Title: TBRG4 (FAST kinase domain-containing protein 4) in Gallus gallus

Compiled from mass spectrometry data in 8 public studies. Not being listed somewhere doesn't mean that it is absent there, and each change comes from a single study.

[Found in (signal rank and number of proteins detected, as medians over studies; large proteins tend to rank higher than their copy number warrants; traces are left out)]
- DT40 cells — rank 380 of 5100 (2 studies, 370 to 380)
- chondrogenic micromass culture — rank 1100 of 5900 (1 study)
- liver — rank 900 of 3300 (2 studies, 490 to 1300)
- midbrain — rank 1800 of 5800 (1 study)
- brain — rank 2600 of 6300 (1 study)

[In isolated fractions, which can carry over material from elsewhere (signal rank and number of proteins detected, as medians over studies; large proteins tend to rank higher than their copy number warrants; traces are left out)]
- DT40 cells, chromatin — rank 1400 of 5700 (1 study)

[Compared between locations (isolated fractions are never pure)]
- migrasomes (trypsin) vs cell body [Gallus gallus embryo cells]: 2-fold higher (n=2)